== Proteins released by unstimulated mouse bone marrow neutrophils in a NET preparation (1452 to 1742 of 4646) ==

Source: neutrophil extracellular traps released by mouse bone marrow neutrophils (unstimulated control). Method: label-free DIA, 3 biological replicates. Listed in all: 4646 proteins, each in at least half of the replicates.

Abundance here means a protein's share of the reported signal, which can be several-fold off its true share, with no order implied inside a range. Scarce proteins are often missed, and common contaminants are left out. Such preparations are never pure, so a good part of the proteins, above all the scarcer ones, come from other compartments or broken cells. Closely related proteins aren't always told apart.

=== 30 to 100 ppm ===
• 4931406C07Rik (RIKEN cDNA 4931406C07 gene)
• Acaca (Acetyl-CoA carboxylase 1): annotated in: cytoplasm and cytosol
• Acbd3 (Golgi resident protein GCP60): annotated in: Golgi and mitochondrion
• Agfg1 (Arf-GAP domain and FG repeat-containing protein 1): annotated in: nucleus and cytoplasmic vesicle
• Anapc5 (Anaphase-promoting complex subunit 5): annotated in: nucleus and cytoplasm
• Anks1a (Ankyrin repeat and SAM domain-containing protein 1A): annotated in: cytoplasm and cell projection
• Ap3d1 (AP-3 complex subunit delta-1): annotated in: cytoplasm and Golgi
• Aqr (RNA helicase aquarius): annotated in: nucleus and nucleoplasm
• Arap3 (Arf-GAP with Rho-GAP domain, ANK repeat and PH domain-containing protein 3): annotated in: cytoplasm and cell membrane
• Arhgap27 (Rho GTPase-activating protein 27): annotated in: cytoplasm and membrane
• Arhgap9 (Rho GTPase activating protein 9)
• Arid1a (AT-rich interactive domain-containing protein 1A): annotated in: nucleus
• Arl11 (ADP-ribosylation factor-like protein 11)
• Arrb1 (Beta-arrestin-1): annotated in: cytoplasm and nucleus
• Asap1 (Arf-GAP with SH3 domain, ANK repeat and PH domain-containing protein 1): annotated in: cytoplasm and membrane
• Ash2l (Set1/Ash2 histone methyltransferase complex subunit ASH2): annotated in: nucleus
• Asns (Asparagine synthetase [glutamine-hydrolyzing])
• Atf1/Creb1 (Cyclic AMP-dependent transcription factor ATF-1): annotated in: nucleus
• Atp2a3 (Sarcoplasmic/endoplasmic reticulum calcium ATPase 3): annotated in: endoplasmic reticulum and sarcoplasmic reticulum membrane
• Atp5if1 (ATPase inhibitor, mitochondrial): annotated in: mitochondrion
• Atxn10 (Ataxin-10): annotated in: cytoplasm and perinuclear region
• Atxn2l (Ataxin-2-like protein): annotated in: membrane and cytoplasm
• Babam2 (BRISC and BRCA1-A complex member 2): annotated in: cytoplasm and nucleus
• Baz1b (Tyrosine-protein kinase BAZ1B): annotated in: nucleus
• Bid (BH3-interacting domain death agonist): annotated in: cytoplasm and mitochondrion
• Bmx (Cytoplasmic tyrosine-protein kinase BMX): annotated in: cytoplasm
• Btk (Tyrosine-protein kinase BTK): annotated in: cytoplasm and cell membrane
• C5 (Complement C5): annotated in: secreted and target cell membrane
• Calu (Calumenin): annotated in: endoplasmic reticulum and Golgi
• Caprin1 (Caprin-1): annotated in: cytoplasm and cytoplasmic ribonucleoprotein granule
• Card9 (Caspase recruitment domain-containing protein 9): annotated in: cytoplasm
• Cars1 (Cysteine--tRNA ligase, cytoplasmic): annotated in: cytoplasm
• Casp1 (Caspase-1): annotated in: cytoplasm and cell membrane
• Cat (Catalase): annotated in: peroxisome
• Cbx5 (Chromobox protein homolog 5): annotated in: nucleus and chromosome
• Ccdc9 (Coiled-coil domain-containing protein 9)
• Ccl6 (C-C motif chemokine 6): annotated in: secreted
• Cct6b (T-complex protein 1 subunit zeta-2): annotated in: cytoplasm
• Cd14 (Monocyte differentiation antigen CD14): annotated in: cell membrane and secreted
• Cd47 (Leukocyte surface antigen CD47): annotated in: cell membrane
• Cd9 (CD9 antigen): annotated in: cell membrane and membrane
• Cdk11b (Cyclin-dependent kinase 11B)
• Cebpe (CCAAT/enhancer-binding protein epsilon): annotated in: nucleus
• Cggbp1 (CGG triplet repeat-binding protein 1): annotated in: nucleus
• Chordc1 (Cysteine and histidine-rich domain-containing protein 1)
• Ckap4 (Cytoskeleton-associated protein 4): annotated in: endoplasmic reticulum and cell membrane
• Clec5a (C-type lectin domain family 5 member A): annotated in: cell membrane
• Cmas (N-acylneuraminate cytidylyltransferase): annotated in: nucleus
• Cnot1 (CCR4-NOT transcription complex subunit 1): annotated in: cytoplasm and p-body
• Cnpy2 (Protein canopy homolog 2): annotated in: endoplasmic reticulum
• Cops7b (COP9 signalosome complex subunit 7b): annotated in: cytoplasm and nucleus
• Cpsf7 (Cleavage and polyadenylation specificity factor subunit 7): annotated in: nucleus and cytoplasm
• Creb1 (Cyclic AMP-responsive element-binding protein 1): annotated in: nucleus
• Crk (Adapter molecule crk): annotated in: cytoplasm and cell membrane
• Csnk2a2 (Casein kinase II subunit alpha'): annotated in: nucleus and cytoplasm
• Cstf1 (Cleavage stimulation factor subunit 1): annotated in: nucleus
• Cstf2 (Cleavage stimulation factor subunit 2): annotated in: nucleus
• Cstf3 (Cleavage stimulation factor subunit 3): annotated in: nucleus
• Ctss (Cathepsin S): annotated in: lysosome and secreted
• Cwc15 (Spliceosome-associated protein CWC15 homolog): annotated in: nucleus
• Dach1 (Dachshund homolog 1): annotated in: nucleus
• Dctn3 (Dynactin subunit 3): annotated in: cytoplasm and cytoskeleton
• Dctn4 (Dynactin subunit 4): annotated in: cytoplasm and cytoskeleton
• Ddi2 (Protein DDI1 homolog 2): annotated in: cytoplasm and cytosol
• Ddost (Dolichyl-diphosphooligosaccharide--protein glycosyltransferase 48 kDa subunit): annotated in: endoplasmic reticulum
• Ddx23 (RNA helicase)
• Dnah3 (Dynein axonemal heavy chain 3): annotated in: cytoplasm and cytoskeleton
• Dnaja1 (DnaJ homolog subfamily A member 1): annotated in: membrane and cytoplasm
• Dnajb11 (DnaJ homolog subfamily B member 11): annotated in: endoplasmic reticulum
• Dnm1l (Dynamin-1-like protein): annotated in: cytoplasm and cytosol
• Dnm3 (Dynamin-3): annotated in: cytoplasm and cytoskeleton
• Dock11 (Dedicator of cytokinesis protein 11)
• Dpp9 (Dipeptidyl peptidase 9): annotated in: cytoplasm and cytosol
• Drg2 (Developmentally-regulated GTP-binding protein 2): annotated in: nucleus and cytoplasm
• Dync1li1 (Cytoplasmic dynein 1 light intermediate chain 1): annotated in: cytoplasm and chromosome
• Efl1 (Elongation factor-like GTPase 1)
• Eif1ax (Eukaryotic translation initiation factor 1A, X-chromosomal): annotated in: cytoplasm
• Eif4g1 (Eukaryotic translation initiation factor 4 gamma 1): annotated in: cytoplasm and nucleus
• Eif4g2 (Eukaryotic translation initiation factor 4 gamma 2)
• Eno3 (Beta-enolase): annotated in: cytoplasm
• Enoph1 (Enolase-phosphatase E1): annotated in: cytoplasm and nucleus
• Epdr1 (Mammalian ependymin-related protein 1): annotated in: lysosome and secreted
• Erap1 (Endoplasmic reticulum aminopeptidase 1): annotated in: endoplasmic reticulum
• Erp44 (Endoplasmic reticulum resident protein 44): annotated in: endoplasmic reticulum
• Farsb (Phenylalanine--tRNA ligase beta subunit): annotated in: cytoplasm
• Fgd3 (FYVE, RhoGEF and PH domain-containing protein 3): annotated in: cytoplasm and cytoskeleton
• Fgg (Fibrinogen gamma chain): annotated in: secreted
• Fhip2a (FHF complex subunit HOOK interacting protein 2A)
• Fis1 (Mitochondrial fission 1 protein): annotated in: mitochondrion and peroxisome
• Flnb (Filamin-B): annotated in: cytoplasm and cell cortex
• Fmr1 (Fragile X messenger ribonucleoprotein 1): annotated in: cytoplasm and cytoplasmic ribonucleoprotein granule
• Fnta (Protein farnesyltransferase/geranylgeranyltransferase type-1 subunit alpha)
• Fpr1 (fMet-Leu-Phe receptor): annotated in: cell membrane
• Fyb1 (FYN-binding protein 1): annotated in: cytoplasm and nucleus
• Galc (Galactocerebrosidase): annotated in: lysosome
• Gar1 (H/ACA ribonucleoprotein complex subunit 1): annotated in: nucleus and nucleolus
• Gas7 (Growth arrest-specific protein 7): annotated in: cytoplasm
• Gcn1 (Stalled ribosome sensor GCN1): annotated in: cytoplasm
• Gga1 (ADP-ribosylation factor-binding protein GGA1): annotated in: Golgi and endosome membrane
• Gmpr2 (GMP reductase 2)
• Gpcpd1 (Glycerophosphocholine phosphodiesterase GPCPD1): annotated in: cytoplasm and cytosol
• Hdac1 (Histone deacetylase 1): annotated in: nucleus
• Hdgfl2 (Hepatoma-derived growth factor-related protein 2): annotated in: cytoplasm and nucleus
• Helb (DNA helicase B): annotated in: nucleus and cytoplasm
• Hk1 (Hexokinase-1): annotated in: mitochondrion and cytoplasm
• Hmbs (Porphobilinogen deaminase): annotated in: cytoplasm and cytosol
• Hmga1 (High mobility group protein HMG-I/HMG-Y): annotated in: nucleus and chromosome
• Hsd17b10 (3-hydroxyacyl-CoA dehydrogenase type-2): annotated in: mitochondrion
• Hspa9 (Stress-70 protein, mitochondrial): annotated in: mitochondrion and nucleus
• Hspd1 (60 kDa heat shock protein, mitochondrial): annotated in: mitochondrion
• Huwe1 (E3 ubiquitin-protein ligase HUWE1): annotated in: cytoplasm and nucleus
• Idh2 (Isocitrate dehydrogenase [NADP], mitochondrial): annotated in: mitochondrion
• Idh3a (Isocitrate dehydrogenase [NAD] subunit alpha, mitochondrial): annotated in: mitochondrion
• Ifi35 (Interferon-induced 35 kDa protein homolog): annotated in: cytoplasm and nucleus
• Ifit1bl2 (Interferon induced protein with tetratricopeptide repeats 1B like 2)
• Ifitm3 (Interferon-induced transmembrane protein 3): annotated in: cell membrane and late endosome membrane
• Iqgap2 (Ras GTPase-activating-like protein IQGAP2)
• Irak4 (Interleukin-1 receptor-associated kinase 4): annotated in: cytoplasm
• Itgad (Integrin alpha-D): annotated in: membrane
• Jup (Junction plakoglobin): annotated in: cell junction and adherens junction
• Kbtbd7 (Kelch repeat and BTB (POZ) domain containing 7)
• Kpna6/Kpna1 (Importin subunit alpha-7): annotated in: cytoplasm
• Lancl1 (Glutathione S-transferase LANCL1): annotated in: cytoplasm and cell membrane
• Lbp (Lipopolysaccharide-binding protein): annotated in: secreted and cytoplasmic granule membrane
• Lman2 (Vesicular integral-membrane protein VIP36): annotated in: Golgi
• Lrch4 (Leucine-rich repeat and calponin homology domain-containing protein 4): annotated in: cell membrane
• Lsm12 (Protein LSM12): annotated in: cytoplasm
• Lsm14a (Protein LSM14 homolog A): annotated in: cytoplasm and p-body
• Ltb4r (Leukotriene B4 receptor 1): annotated in: cell membrane
• Luc7l (Putative RNA-binding protein Luc7-like 1)
• Mafg (Transcription factor MafG): annotated in: nucleus
• Man2b2 (Epididymis-specific alpha-mannosidase): annotated in: secreted
• Manba (Beta-mannosidase): annotated in: lysosome
• Map2k2 (Dual specificity mitogen-activated protein kinase kinase 2): annotated in: cytoplasm and membrane
• Mapkapk2 (MAP kinase-activated protein kinase 2): annotated in: cytoplasm and nucleus
• Marcks (Myristoylated alanine-rich C-kinase substrate): annotated in: cell membrane and cytoplasm
• Mars1 (Methionine--tRNA ligase, cytoplasmic): annotated in: cytoplasm and cytosol
• Max (Protein max): annotated in: nucleus and cell projection
• Mbnl1 (Muscleblind-like protein 1): annotated in: nucleus and cytoplasm
• Memo1 (Protein MEMO1)
• Metap1 (Methionine aminopeptidase 1): annotated in: cytoplasm
• Metap2 (Methionine aminopeptidase 2): annotated in: cytoplasm
• Mgam (Maltase-glucoamylase)
• Mien1 (Migration and invasion enhancer 1): annotated in: cytoplasm and cytosol
• Mlec (Malectin): annotated in: endoplasmic reticulum
• Mocos (Molybdenum cofactor sulfurase)
• Mov10 (Putative helicase MOV-10): annotated in: cytoplasm and p-body
• Mpp1 (55 kDa erythrocyte membrane protein): annotated in: cell membrane and cell projection
• Msh2 (DNA mismatch repair protein Msh2): annotated in: nucleus and chromosome
• Mta1/Mta3/Mta2 (Metastasis-associated protein MTA1): annotated in: nucleus and cytoplasm
• Mtco2 (Cytochrome c oxidase subunit 2): annotated in: mitochondrion
• Mtmr9 (Myotubularin-related protein 9): annotated in: cytoplasm and cell projection
• Myl12a (Myosin, light chain 12A, regulatory, non-sarcomeric)
• Naaa (N-acylethanolamine-hydrolyzing acid amidase): annotated in: lysosome and membrane
• Nagk (N-acetyl-D-glucosamine kinase)
• Nap1l1 (Nucleosome assembly protein 1-like 1): annotated in: nucleus and cytoplasm
• Nap1l4 (Nucleosome assembly protein 1-like 4): annotated in: nucleus and cytoplasm
• Nasp (Nuclear autoantigenic sperm protein): annotated in: cytoplasm and nucleus
• Nat2 (Arylamine N-acetyltransferase 2): annotated in: cytoplasm
• Naxd (ATP-dependent (S)-NAD(P)H-hydrate dehydratase): annotated in: mitochondrion
• Naxe (NAD(P)H-hydrate epimerase): annotated in: mitochondrion and secreted
• Ncapg (Non-SMC condensin I complex, subunit G)
• Ndrg1 (Protein NDRG1): annotated in: cytoplasm and cytosol
• Nisch (Nischarin): annotated in: cell membrane and cytoplasm
• Nktr (NK-tumor recognition protein): annotated in: cell membrane
• Nop58 (Nucleolar protein 58): annotated in: nucleus and nucleolus
• Nras/Kras (GTPase NRas): annotated in: cell membrane and Golgi
• Nudcd2 (NudC domain-containing protein 2): annotated in: chromosome and centromere
• Nup205 (Nucleoporin 205)
• Oga (Protein O-GlcNAcase): annotated in: cytoplasm and nucleus
• Osbpl2 (Oxysterol-binding protein-related protein 2): annotated in: cytoplasm and cytosol
• Osbpl9 (Oxysterol-binding protein-related protein 9): annotated in: late endosome membrane and Golgi
• Pabpc4 (Polyadenylate-binding protein)
• Pag1 (Phosphoprotein associated with glycosphingolipid-enriched microdomains 1): annotated in: cell membrane
• Paip1 (Polyadenylate-binding protein-interacting protein 1): annotated in: cytoplasm
• Pbdc1 (Protein PBDC1)
• Pdha1 (Pyruvate dehydrogenase E1 component subunit alpha, somatic form, mitochondrial): annotated in: mitochondrion
• Pds5a (Sister chromatid cohesion protein PDS5 homolog A): annotated in: nucleus
• Pef1 (Peflin): annotated in: cytoplasm and endoplasmic reticulum
• Pfdn2 (Prefoldin subunit 2): annotated in: nucleus and cytoplasm
• Phpt1 (14 kDa phosphohistidine phosphatase): annotated in: cytoplasm
• Picalm (Phosphatidylinositol-binding clathrin assembly protein): annotated in: cell membrane and membrane
• Pik3cg (Phosphatidylinositol 4,5-bisphosphate 3-kinase catalytic subunit gamma isoform): annotated in: cytoplasm and cell membrane
• Pik3r1 (Phosphatidylinositol 3-kinase regulatory subunit alpha)
• Pin4 (Peptidyl-prolyl cis-trans isomerase NIMA-interacting 4): annotated in: nucleus and nucleolus
• Plekho2 (Pleckstrin homology domain-containing family O member 2)
• Plrg1 (Pleiotropic regulator 1): annotated in: nucleus
• Pls3 (Plastin-3): annotated in: cytoplasm
• Pmm2 (Phosphomannomutase 2): annotated in: cytoplasm
• Pnp2 (Purine nucleoside phosphorylase)
• Pold1 (DNA polymerase delta catalytic subunit): annotated in: nucleus
• Polr2c (DNA-directed RNA polymerase II subunit RPB3): annotated in: nucleus
• Ppm1b (Protein phosphatase 1B): annotated in: cytoplasm and cytosol
• Ppm1f (Protein phosphatase 1F)
• Ppp1r9b (Neurabin-2): annotated in: cytoplasm and cytoskeleton
• Prkacb (cAMP-dependent protein kinase catalytic subunit beta): annotated in: cytoplasm and cell membrane
• Prkag1 (5'-AMP-activated protein kinase subunit gamma-1)
• Prpsap2 (Phosphoribosyl pyrophosphate synthase-associated protein 2)
• Psme3 (Proteasome activator complex subunit 3): annotated in: nucleus and cytoplasm
• Psme3ip1 (PSME3-interacting protein): annotated in: nucleus
• Psmg2 (Proteasome assembly chaperone 2): annotated in: nucleus
• Ptgr2 (Prostaglandin reductase 2): annotated in: cytoplasm
• Ptk2b (Protein-tyrosine kinase 2-beta): annotated in: cytoplasm and perinuclear region
• Ptms (Parathymosin)
• Ptpn9 (Tyrosine-protein phosphatase non-receptor type 9): annotated in: cytoplasm
• Ptprj (Receptor-type tyrosine-protein phosphatase eta): annotated in: cell membrane and cell projection
• Puf60 (Poly(U)-binding-splicing factor PUF60): annotated in: nucleus
• Pura (Transcriptional activator protein Pur-alpha): annotated in: nucleus
• Qdpr (Dihydropteridine reductase)
• Rab35 (Ras-related protein Rab-35): annotated in: cell membrane and membrane
• Rab5b (Ras-related protein Rab-5B): annotated in: cell membrane and early endosome membrane
• Rab8a (Ras-related protein Rab-8A): annotated in: cell membrane and Golgi
• Rad23a (UV excision repair protein RAD23 homolog A): annotated in: nucleus
• Rangap1 (Ran GTPase-activating protein 1): annotated in: cytoplasm and nucleus
• Rasgrp2 (RAS guanyl-releasing protein 2): annotated in: cytoplasm and cytosol
• Raver1 (Ribonucleoprotein PTB-binding 1): annotated in: nucleus and cytoplasm
• Rbm12 (RNA-binding protein 12): annotated in: nucleus
• Rbm22 (Pre-mRNA-splicing factor RBM22): annotated in: nucleus and cytoplasm
• Reep5 (Receptor expression-enhancing protein 5): annotated in: endoplasmic reticulum and sarcoplasmic reticulum membrane
• Reps1 (RalBP1-associated Eps domain-containing protein 1): annotated in: membrane and clathrin-coated pit
• Rfc2 (Replication factor C subunit 2): annotated in: nucleus
• Ric8a (Chaperone Ric-8A): annotated in: cytoplasm and cell cortex
• Rin3 (Ras and Rab interactor 3): annotated in: cytoplasm and cytoplasmic vesicle
• Rnaseh2a (Ribonuclease H2 subunit A): annotated in: nucleus
• Rnaseh2b (Ribonuclease H2 subunit B): annotated in: nucleus
• Rnaseh2c (Ribonuclease H2 subunit C): annotated in: nucleus
• Rnf213 (E3 ubiquitin-protein ligase RNF213): annotated in: cytoplasm and cytosol
• Rnmt (mRNA cap guanine-N(7) methyltransferase): annotated in: nucleus
• Rpe (Ribulose-phosphate 3-epimerase)
• Rpl37a (Large ribosomal subunit protein eL43): annotated in: cytoplasm
• Rragc (Ras-related GTP-binding protein C): annotated in: cytoplasm and nucleus
• Rufy1 (RUN and FYVE domain-containing protein 1): annotated in: early endosome membrane
• Samsn1 (SAM domain-containing protein SAMSN-1): annotated in: nucleus and cytoplasm
• Sart1 (U4/U6.U5 tri-snRNP-associated protein 1): annotated in: nucleus
• Sec22b (Vesicle-trafficking protein SEC22b): annotated in: endoplasmic reticulum and Golgi
• Sec23ip (SEC23-interacting protein): annotated in: cytoplasmic vesicle and copii-coated vesicle membrane
• Selenoo (Protein adenylyltransferase SelO, mitochondrial): annotated in: mitochondrion
• Sf3b4 (Splicing factor 3B subunit 4): annotated in: nucleus
• Skic8 (Superkiller complex protein 8): annotated in: nucleus and cytoplasm
• Slc16a3 (Monocarboxylate transporter 4): annotated in: cell membrane and basolateral cell membrane
• Slc25a5 (ADP/ATP translocase 2): annotated in: mitochondrion and membrane
• Slc4a1 (Band 3 anion transport protein): annotated in: cell membrane and basolateral cell membrane
• Smarcb1 (SWI/SNF-related matrix-associated actin-dependent regulator of chromatin subfamily B member 1): annotated in: nucleus
• Smarcc2 (SWI/SNF complex subunit SMARCC2): annotated in: nucleus
• Smpdl3a (Cyclic GMP-AMP phosphodiesterase SMPDL3A): annotated in: secreted
• Smurf1 (E3 ubiquitin-protein ligase SMURF1): annotated in: cytoplasm and cell membrane
• Snf8 (Vacuolar-sorting protein SNF8): annotated in: cytoplasm and endosome membrane
• Snrpa (U1 small nuclear ribonucleoprotein A): annotated in: nucleus
• Snw1 (SNW domain-containing protein 1): annotated in: nucleus
• Son (Protein SON): annotated in: nucleus
• Spi1 (Transcription factor PU.1): annotated in: nucleus
• Sra1 (Steroid receptor RNA activator 1): annotated in: nucleus and cytoplasm
• Srp68 (Signal recognition particle subunit SRP68): annotated in: cytoplasm and nucleus
• Srrm1 (Serine/arginine repetitive matrix protein 1): annotated in: nucleus
• Stat5b (Signal transducer and activator of transcription 5B): annotated in: cytoplasm and nucleus
• Stat6 (Signal transducer and transcription activator 6): annotated in: cytoplasm and nucleus
• Strn (Striatin): annotated in: cytoplasm and membrane
• Supt5h (Transcription elongation factor SPT5): annotated in: nucleus
• Supt6h (Transcription elongation factor SPT6): annotated in: nucleus
• Tbc1d13 (TBC1 domain family member 13): annotated in: membrane and cytoplasm
• Tbc1d2 (TBC1 domain family member 2A): annotated in: cytoplasm and cytoplasmic vesicle
• Tcerg1 (Transcription elongation regulator 1): annotated in: nucleus
• Tes (Testin): annotated in: cytoplasm and cell junction
• Tg (Thyroglobulin): annotated in: secreted
• Tgfbi (Transforming growth factor-beta-induced protein ig-h3): annotated in: secreted and extracellular space
• Thop1 (Thimet oligopeptidase): annotated in: cytoplasm
• Thumpd1 (THUMP domain-containing protein 1)
• Tmed10 (Transmembrane emp24 domain-containing protein 10): annotated in: endoplasmic reticulum and Golgi
• Tmsb15b1 (Thymosin beta)
• Trip12 (E3 ubiquitin-protein ligase TRIP12): annotated in: nucleus and nucleoplasm
• Tsc22d4 (TSC22 domain family protein 4): annotated in: nucleus and cytoplasm
• Tsg101 (Tumor susceptibility gene 101 protein): annotated in: cytoplasm and early endosome membrane
• Tsnax (Translin-associated protein X): annotated in: cytoplasm and perinuclear region
• Ttn (Titin): annotated in: cytoplasm and nucleus
• Txndc12 (Thioredoxin domain-containing protein 12): annotated in: endoplasmic reticulum
• U2surp (U2 snRNP-associated SURP motif-containing protein): annotated in: nucleus
• Ubash3a (Ubiquitin-associated and SH3 domain-containing protein A): annotated in: cytoplasm and nucleus
• Ube2q1 (Ubiquitin-conjugating enzyme E2 Q1): annotated in: nucleus and cell projection
• Ube3a (Ubiquitin-protein ligase E3A): annotated in: cytoplasm and nucleus
• Ublcp1 (Ubiquitin-like domain-containing CTD phosphatase 1): annotated in: nucleus
• Vapa (Vesicle-associated membrane protein-associated protein A): annotated in: endoplasmic reticulum and cell membrane
• Vav3 (Guanine nucleotide exchange factor VAV3)
• Vps18 (Vacuolar protein sorting-associated protein 18 homolog): annotated in: late endosome membrane and lysosome
• Wdfy4 (WD repeat- and FYVE domain-containing protein 4): annotated in: early endosome and endoplasmic reticulum
• Wdr37 (WD repeat-containing protein 37): annotated in: cytoplasm and nucleus
• Xpo7 (Exportin-7): annotated in: cytoplasm and nucleus
• Xrn2 (5'-3' exoribonuclease 2): annotated in: nucleus and nucleolus
• Yars1 (Tyrosine--tRNA ligase, cytoplasmic): annotated in: cytoplasm and nucleus
• Ykt6 (Synaptobrevin homolog YKT6): annotated in: cytoplasm and cytosol
• Zbtb8os (Protein archease)
• Zc3hav1 (Zinc finger CCCH-type antiviral protein 1): annotated in: cytoplasm and nucleus